Escherichia coli gntT – High-affinity gluconate transporter

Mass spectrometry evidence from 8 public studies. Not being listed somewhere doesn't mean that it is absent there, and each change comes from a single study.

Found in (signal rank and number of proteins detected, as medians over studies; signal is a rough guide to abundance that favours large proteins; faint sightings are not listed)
cultured cells (Escherichia coli with Piromyces finnis)	no. 950 of 1600 (1 study)

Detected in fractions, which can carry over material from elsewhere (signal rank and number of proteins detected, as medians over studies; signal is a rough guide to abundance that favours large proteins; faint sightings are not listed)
cultured cells, Tris/Triton X-100-soluble fraction	no. 180 of 820 (1 study)
cultured cells, membrane vesicles, gradient fraction 4	no. 290 of 2000 (1 study)
cultured cells, membrane vesicles, gradient fraction 3	no. 270 of 1600 (1 study)
cultured cells, membrane vesicles, gradient fraction 2	no. 200 of 760 (1 study)
cultured cells, membrane vesicles, gradient fraction 5	no. 370 of 2000 (1 study)
cultured cells, membrane vesicles, gradient fraction 6	no. 430 of 2000 (1 study)
cultured cells, membranes	no. 460 of 1600 (2 studies, 370 to 540)
cultured cells, membrane vesicles, gradient fraction 7	no. 550 of 2000 (1 study)
cultured cells, membrane vesicles, gradient fraction 11	no. 560 of 1900 (1 study)

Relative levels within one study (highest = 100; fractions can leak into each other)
fractions of cultured cells: membrane vesicles, gradient fraction 4 100, membrane vesicles, gradient fraction 3 92, membrane vesicles, gradient fraction 5 72, membrane vesicles, gradient fraction 2 68, down to membrane vesicles 31
fractions of cultured cells: Tris/Triton X-100-soluble fraction 100, Tris/SDS-soluble fraction 60

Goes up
editing-deficient IleRS vs wild-type IleRS, both with clpB deletion and valine added [Escherichia coli K-12 cells]: 2x (n=4)
editing-deficient IleRS vs wild-type IleRS, both with clpB deletion and norvaline added [Escherichia coli K-12 cells]: 3x (n=4)
valine added vs no addition, editing-deficient IleRS with clpB deletion [Escherichia coli K-12 cells]: 2.5x (n=4)
norvaline added vs no addition, editing-deficient IleRS with clpB deletion [Escherichia coli K-12 cells]: 3.1x (n=4)
hfq deletion vs wild type [Escherichia coli K-12 MG1655 cells grown in Gutnick minimal medium and nitrogen-starved for 24 h]: 1.7x (n=3)
glucose plus L-arginine vs glucose only, wild type [Escherichia coli BW25113 cells grown in M9 minimal medium]: 4.5x (n=3)

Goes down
CP4-57 prophage deletion vs wild type, mid-log in LB [Escherichia coli BW25113 cultures]: 1.8x (n=3)
ssrA deletion vs wild type, mid-log in LB [Escherichia coli BW25113 cultures]: 1.7x (n=3)
argR deletion vs wild type, both in glucose plus L-arginine [Escherichia coli BW25113 cells grown in M9 minimal medium]: 2x (n=3)

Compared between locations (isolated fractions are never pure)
Tris/Triton X-100-soluble fraction vs Tris-soluble fraction [Escherichia coli K-12 MG1655 cells grown in LB to early stationary phase]: quantified only in Triton-soluble (n=3)
Tris/SDS-soluble fraction vs Tris-soluble fraction [Escherichia coli K-12 MG1655 cells grown in LB to early stationary phase]: quantified only in SDS-soluble (n=3)